# Polar metabolites of tumor-infiltrating PMN-MDSC neutrophils from wild-type mice

Neutrophils that enter tumors can become pathologically activated and suppress anti-tumor immunity; these cells are called polymorphonuclear myeloid-derived suppressor cells (PMN-MDSCs). Here tumors from wild-type mice were dissociated into single cells, and PMN-MDSCs were sorted by flow cytometry as CD11b+Ly6G+Ly6C-low cells. Polar metabolites were extracted from the sorted cells in cold methanol and measured by hydrophilic interaction chromatography with high-resolution mass spectrometry.

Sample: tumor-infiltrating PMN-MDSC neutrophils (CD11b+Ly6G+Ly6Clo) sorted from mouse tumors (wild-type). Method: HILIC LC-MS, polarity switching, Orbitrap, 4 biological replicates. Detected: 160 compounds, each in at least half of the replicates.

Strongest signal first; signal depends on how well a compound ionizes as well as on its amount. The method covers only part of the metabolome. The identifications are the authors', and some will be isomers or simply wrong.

Betaine; Ergothioneine; Taurine; Creatine; Acetylcarnitine; Glutathione; Proline; Carnitine; Citric acid; Aspartic acid; Valine; Choline; 4-Hydroxyproline; N-Acetylaspartic acid; Glutamic acid; Guanidoacetic acid; Threonine; Glutamine; Arginine; Isoleucine; Malic acid; UDP-N-acetylglucosamine; CAR 16:0; ATP; 1-Methylhistamine; Lactic acid; NAD+; Alanine; ADP.
Methionine; Ascorbic acid; Phenylalanine; CAR 3:0; D-2-Hydroxyglutaric acid; Asparagine; Serine; Lysine; Pipecolic acid; Tyrosine; Citrulline; Uric acid; Glycine; Aminoadipic acid; AMP; cis-Aconitic acid; Hypotaurine; 3-Methylhistidine; Phosphoethanolamine; Leucine; Creatinine; Ornithine; UDP-galactose; UDP; Nicotinamide; SDMA; N-Acetylornithine; Succinic acid; 3-Phosphoglyceric acid.
Allantoin; 2-Oxoglutaric acid; N6,N6,N6-Trimethyllysine; Cysteinesulfinic acid; 4-Oxoproline; Glycerol 3-phosphate; 5-Aminolevulinic acid; Glucose 1-phosphate; NADPH; Cytidine; NADP+; gamma-Glutamylglutamic acid; Histamine; Hypoxanthine; Guanidinoethyl sulfonate; Citraconic acid; Glutathione disulfide; Tryptophan; CAR 6:0; IMP; GTP; 4-Hydroxyphenyllactic acid; CMP; N-Acetylneuraminic acid; Methionine sulfoxide; S-Adenosylhomocysteine; 3-Hydroxy-3-methylglutaric acid; Glucose 6-phosphate; 4-Guanidinobutyric acid.
Pantothenic acid; GDP; Adenosine; Thiamine pyrophosphate; Oleic acid; CDP-choline; 7-Methylguanine; myo-Inositol; N6-Acetyllysine; Linoleic acid; N-Acetylglucosamine; Pyruvic acid; GMP; Sarcosine; UMP; Uracil; 3-Ureidopropionic acid; S-Adenosylmethionine; Sedoheptulose 7-phosphate; Pseudouridine; N-Acetylputrescine; Fructose; FAD; UDP-glucuronic acid; Cystathionine; Uridine; NADH; Dihydroxyacetone phosphate or Glyceraldehyde 3-phosphate; N-Acetylgalactosamine 4-sulfate.
N-Acetylglucosamine 1-phosphate; GDP-fucose; Fructose 1,6-bisphosphate; Phosphoenolpyruvic acid; N-Glycolylneuraminic acid; Arachidonic acid; CDP; 1-Methylnicotinamide; Glucaric acid; Leu-Pro; FA 20:2; LPA 18:1; GDP-mannose; Argininosuccinic acid; Docosahexaenoic acid; Deoxyribose 5-phosphate; Glycylleucine; ADP-ribose; 2-Arachidonyl glyceryl ether; Prolylleucine; Adenine; Mevalonic acid; Inosine; 16-Hydroxyhexadecanoic acid; Acetyl-CoA; Glucosamine; Xanthosine 5'-monophosphate; Xanthosine; Deoxycytidine.
Indole-3-lactic acid; Dihomo-gamma-linolenic acid; Azelaic acid; Lauric acid; FA 24:1; FA 20:1; TMP; Lignoceric acid; Linolenic acid; Docosadienoic acid; Hippuric acid; 9-oxoODE; Erucic acid; 9-HpODE; dAMP.

The top of the list is dominated by small osmolytes and antioxidants (betaine, ergothioneine, taurine and glutathione), together with the energy buffer creatine. Ergothioneine is taken up from the diet through a dedicated transporter and is known to accumulate in blood cells. Acetylcarnitine and carnitine also rank high, consistent with active fatty acid handling.